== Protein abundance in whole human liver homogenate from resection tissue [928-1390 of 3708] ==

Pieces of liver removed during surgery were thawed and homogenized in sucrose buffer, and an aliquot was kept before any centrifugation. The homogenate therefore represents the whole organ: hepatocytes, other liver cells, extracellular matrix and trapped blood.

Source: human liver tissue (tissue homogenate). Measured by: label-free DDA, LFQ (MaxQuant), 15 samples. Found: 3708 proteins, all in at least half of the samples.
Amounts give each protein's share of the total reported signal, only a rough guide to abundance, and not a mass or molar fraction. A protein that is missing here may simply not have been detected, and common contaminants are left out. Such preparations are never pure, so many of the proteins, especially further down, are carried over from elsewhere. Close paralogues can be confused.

Gene name,Abundance (ppm),Detected in
CPPED1,130,15/15
PDLIM1,130,15/15
DCN,130,15/15
MLYCD,130,15/15
PDZK1/PDZK1P1,130,15/15
JUP,130,15/15
DBNL,130,15/15
LHPP,130,15/15
SCLY,130,15/15
RPLP1,130,15/15
ACACA,130,15/15
TTPA,130,15/15
ASAH1,130,15/15
PSMD13,130,15/15
NSFL1C,130,15/15
CORO1B,130,15/15
GSTP1,130,15/15
ATP5ME,130,15/15
AMT,130,15/15
SRP72,130,15/15
RAB2A,130,15/15
LRRC47,120,15/15
SET/SETSIP,120,15/15
NANS,120,15/15
NIPSNAP3A,120,15/15
BBOX1,120,15/15
ILF3,120,15/15
FAM162A,120,15/15
TBCA,120,15/15
PSMB7,120,15/15
F2,120,15/15
PSMC4,120,15/15
SEPTIN11,120,15/15
ADI1,120,15/15
PSMD6,120,15/15
NONO,120,15/15
ERLIN1,120,15/15
SLC37A4,120,15/15
OLA1,120,15/15
CYB5B,120,15/15
AP2A1,120,15/15
NPEPPS,120,15/15
SRSF7,120,15/15
OGDH,120,15/15
RPL22,120,15/15
AADAT,120,15/15
SEPTIN7,120,15/15
ERAP1,120,15/15
NUCB1,120,15/15
CYP4F11,120,15/15
STARD10,120,15/15
S100A11,120,15/15
KHSRP,120,15/15
OPA1,120,15/15
PHKA2,120,15/15
UFL1,120,15/15
IPO5,120,15/15
PHKB,120,15/15
DLAT,120,15/15
VWA8,120,15/15
CAVIN1,120,15/15
ACTA2/ACTG2,120,15/15
FAU,120,15/15
EEA1,110,15/15
IDI1,110,15/15
COPE,110,15/15
PRKAA1,110,15/15
TFG,110,15/15
APOH,110,15/15
RER1,110,15/15
ABCB11,110,15/15
SCRN2,110,15/15
PSMC3,110,15/15
HNRNPA0,110,15/15
MCFD2,110,15/15
CORO1C,110,15/15
PGM3,110,15/15
RPS21,110,15/15
PSMB2,110,15/15
SDHC,110,15/15
NSDHL,110,15/15
CBR4,110,15/15
PLG,110,15/15
SORBS2,110,15/15
NSF,110,15/15
MT-CO3,110,15/15
AP2M1,110,15/15
ILK,110,15/15
TIMM13,110,15/15
ARF6,110,15/15
ANK1,110,15/15
RPL36,110,15/15
ATAD3A/ATAD3B,110,15/15
GPX1,110,15/15
HSPA6/HSPA7,110,13/15
CYP51A1,110,15/15
AP1B1,110,15/15
GLYCTK,110,15/15
SAR1A,110,15/15
HAL,110,15/15
SHPK,110,15/15
YARS1,110,15/15
ILF2,110,15/15
PRKACA,110,15/15
GNPNAT1,110,15/15
COTL1,110,15/15
CERS2,110,15/15
AHSG,110,15/15
ITGB1,110,15/15
RTCB,110,15/15
ADHFE1,110,15/15
AGT,110,15/15
MYDGF,110,15/15
CORO1A,110,15/15
STEAP3,110,15/15
EIF2S3/EIF2S3B,110,15/15
LPCAT3,110,15/15
NHERF1,110,15/15
YWHAH,110,15/15
IGHG3,110,15/15
CDC42,110,15/15
HEBP2,110,15/15
LYZ,100,15/15
NDUFS7,100,15/15
EIF3C/EIF3CL,100,15/15
ACSF2,100,15/15
ATP5PF,100,15/15
HP1BP3,100,15/15
FGGY,100,15/15
RBP5,100,15/15
CLIC4,100,15/15
DDX1,100,15/15
ELANE,100,15/15
ETHE1,100,15/15
PREP,100,15/15
TPMT,100,15/15
SACM1L,100,15/15
TMEM109,100,15/15
MYO18A,100,15/15
RBP1,100,15/15
SAMHD1,100,15/15
MAT2B,100,15/15
FKBP4,100,15/15
HAO2,100,15/15
UBE2V1,100,15/15
IARS1,100,15/15
PURA,100,15/15
EIF2S1,100,15/15
GART,100,15/15
LACTB2,100,15/15
PSMB8,99,15/15
ARPC3,99,15/15
PRELP,99,15/15
EIF6,99,15/15
APOC2,99,15/15
ARPC1B,99,15/15
TFR2,99,15/15
COL1A2,99,15/15
CLASP1,99,12/15
XPO1,98,15/15
DHRS7,98,15/15
EIF3E,98,15/15
NUCKS1,98,15/15
THEM6,98,15/15
C8orf82,98,15/15
PARP1,98,15/15
SLC25A18,98,15/15
RAB10,97,15/15
ABCA6,97,15/15
SERPINB6,97,15/15
MBL2,97,15/15
UQCRQ,96,15/15
NDUFA10,96,15/15
FUOM,96,15/15
AMACR,96,15/15
FAHD1,96,15/15
PTGES3,96,15/15
TMED9,96,15/15
COQ9,96,15/15
MACROH2A1,96,15/15
ASPH,95,15/15
NDUFA13,95,15/15
CTTN,95,15/15
MT-ATP6,94,15/15
AZGP1,94,15/15
ABHD10,94,15/15
NAGK,94,15/15
HEXB,94,15/15
AIG1,94,15/15
SNTB1,94,15/15
PRPF8,94,15/15
SUB1,94,15/15
PON2,94,15/15
GCKR,94,15/15
PSMD5,93,15/15
PUF60,93,15/15
DYNLL2,93,15/15
CD14,93,15/15
SEC63,93,15/15
SIGMAR1,93,15/15
EIF3L,93,15/15
A1CF,93,15/15
FIS1,93,15/15
FAM120A,92,15/15
STAT1,92,15/15
UAP1,92,15/15
GFUS,92,15/15
CYP4F2,92,15/15
OCIAD2,92,15/15
TTLL12,91,15/15
CCDC47,91,15/15
SF3B3,91,15/15
ATP5F1E/ATP5F1EP2,91,14/15
BSG,91,15/15
SUCLA2,91,15/15
CYP2B6,91,15/15
CNP,90,15/15
SRSF1,90,15/15
TGFBI,90,15/15
CAPZA2,90,15/15
C5,90,15/15
GARS1,90,15/15
CAPZA1,90,15/15
AP1G1,90,15/15
ERO1A,90,15/15
CUTA,90,15/15
CALU,90,15/15
S100A4,89,15/15
GLYATL1,89,15/15
LAMP1,89,15/15
WDR11,89,15/15
TICAM2/TMED7,89,15/15
BCKDHB,89,15/15
SNX2,88,15/15
MYLK,88,15/15
PSMD7,88,15/15
MGLL,88,15/15
NOMO1,88,15/15
TSN,87,15/15
SRSF2,87,15/15
UBE2L3,87,15/15
ASGR2,87,15/15
PSMD12,87,15/15
BPNT1,86,15/15
SEC11A,86,15/15
OCIAD1,86,15/15
GBP1,86,15/15
DCTN2,86,15/15
EIF3B,86,15/15
PICALM,86,15/15
HUWE1,86,15/15
PMVK,85,15/15
SEC24C,85,15/15
CAPN2,85,15/15
RPL37A,85,15/15
OSBP,85,15/15
NDUFB10,85,15/15
UGT2A3,85,15/15
RPL30,85,15/15
PPP1CA,85,15/15
UBR4,84,15/15
ALDH16A1,84,15/15
SLCO1B3,84,15/15
CSRP1,84,15/15
GGCX,84,15/15
SULT1B1,84,15/15
ORM2,84,15/15
TPT1,84,15/15
ACAD9,83,15/15
GNE,83,15/15
ELAVL1,83,15/15
PKP2,83,15/15
SLC25A4,83,15/15
ANO10,83,14/15
PALM3,83,15/15
SAMM50,83,15/15
NBAS,82,15/15
RBKS,82,15/15
ARPC5,82,15/15
MARS1,82,15/15
PTPA,82,15/15
SPCS2,82,15/15
EIF4A3,82,15/15
C9,82,15/15
RPL36AL,82,15/15
PMPCB,82,15/15
DEFA3/DEFA1,81,11/15
PMPCA,81,15/15
CHCHD3,81,15/15
SH3BGRL3,81,15/15
NUDC,81,15/15
TMEM97,81,15/15
GMPPB,81,15/15
SPG7,80,15/15
DDRGK1,80,15/15
CLTA,80,15/15
CLUH,79,15/15
PDHB,79,15/15
LYPLA1,79,15/15
CAST,78,15/15
BZW1,78,15/15
PPCS,78,15/15
STT3B,78,15/15
NARS1,78,15/15
ATP5F1D,78,15/15
SNRNP70,78,15/15
PDXP,78,15/15
ARHGAP1,77,15/15
EIF4H,77,15/15
IMPDH2,77,15/15
NACA,77,15/15
CISD1,77,15/15
PPL,77,15/15
RSU1,77,15/15
GPHN,77,15/15
LYPLAL1,77,15/15
SELENOO,76,15/15
PGAM5,76,15/15
MACROD1,76,15/15
PPP1R7,76,15/15
MRC1,76,15/15
EIF3F,76,15/15
THNSL1,76,15/15
HNRNPR,76,15/15
SEPTIN9,76,15/15
PFKM,76,15/15
LGALS3BP,76,15/15
FBLN1,76,15/15
SF3B1,76,15/15
SEC24D,76,15/15
NDUFA2,76,15/15
PPP6R2,75,15/15
APOD,75,15/15
SERPINH1,75,15/15
TWF2,75,15/15
COQ5,74,15/15
APOA4,74,15/15
GLB1,74,15/15
UBQLN1,74,15/15
BID,74,15/15
CISD2,74,15/15
PLIN3,73,15/15
SEPHS2,73,15/15
GLS2,73,15/15
B2M,73,15/15
TUBA4A,73,15/15
FUCA1,73,15/15
TUBB2A/TUBB2B,73,15/15
FN3K,73,15/15
LAMA5,73,15/15
CMAS,72,15/15
EI24,72,15/15
SSR4,72,15/15
TOLLIP,72,15/15
HDHD5,72,15/15
DDX3X,72,15/15
VIL1,72,15/15
EHD4,72,15/15
TRIM25,71,15/15
TRIM28,71,15/15
MIA2,71,15/15
NDUFB4,71,15/15
HPRT1,71,15/15
NAXE,71,15/15
GK/GK3,71,15/15
SSB,70,15/15
MTAP,70,15/15
SEPSECS,70,15/15
CLPTM1,70,15/15
GRPEL1,69,15/15
UBE2I,69,15/15
NCLN,69,15/15
CYP2C19,69,15/15
RMDN3,69,15/15
SERPIND1,69,15/15
AP1M1,69,15/15
AMBP,69,15/15
C2orf72,69,15/15
CPOX,68,15/15
TJP2,68,15/15
IGHV3-33/IGHV3-66/IGHV3-53,68,15/15
NMT1,68,15/15
USP14,68,15/15
H1-2,68,15/15
LAMP2,68,15/15
SSBP1,68,15/15
ANXA11,68,15/15
PSMD8,67,15/15
NDUFA7,67,15/15
SNRNP200,67,15/15
EIF4B,67,15/15
SFXN5,67,15/15
SLC38A3,67,15/15
CCS,67,15/15
DNAJA2,67,15/15
TMPO,66,15/15
CYFIP1,66,15/15
NOP58,66,15/15
SEC13,66,15/15
PSMC1,66,15/15
SCFD1,66,15/15
UFM1,66,15/15
RMDN2,66,15/15
BTF3,66,15/15
ACBD5,65,15/15
MVK,65,15/15
RPS15A,65,15/15
PSMD4,65,15/15
PIK3AP1,65,15/15
SRP14,65,15/15
DHX15,65,15/15
ACSF3,65,15/15
GFM1,65,15/15
ATP5MK,65,15/15
OTUB1,65,15/15
GGT1/GGT3P/GGT2P,65,15/15
HLA-C,65,15/15
PCBP2,65,15/15
ACTR1A,65,15/15
CLINT1,65,15/15
RAB18,65,15/15
ATP6V1B2,64,15/15
GCHFR,64,15/15
KHDRBS1,64,15/15
CNPY2,64,15/15
HYDIN,64,15/15
NASP,64,15/15
UBE2D3/UBE2D2,64,15/15
EDF1,64,15/15
RAB1B,64,15/15
DCTN1,64,15/15
EIF4A2,64,15/15
CLTB,64,15/15
TFAM,64,15/15
MAT2A,64,15/15
POLDIP2,63,15/15
SDC1,63,15/15
PTGR2,63,15/15
RTN3,63,15/15
RPL38,62,15/15
GYG2,62,15/15
MARCKS,62,15/15
EHD2,62,15/15
ACADL,62,14/15
NDUFA5,62,15/15
SDSL,62,15/15
FDX1,62,15/15
PRPSAP1,62,15/15
MSRA,62,15/15
MAGT1,62,15/15
U2AF2,62,15/15
TNS3,61,15/15
PHPT1,61,15/15
DSTN,61,15/15
RBP4,61,15/15
PRTN3,61,15/15
UCHL3,61,15/15
SLC22A1,61,15/15
DNM1L,61,15/15
NDUFS8,61,15/15
COBLL1,61,15/15
AIMP1,61,15/15
CAV1,61,15/15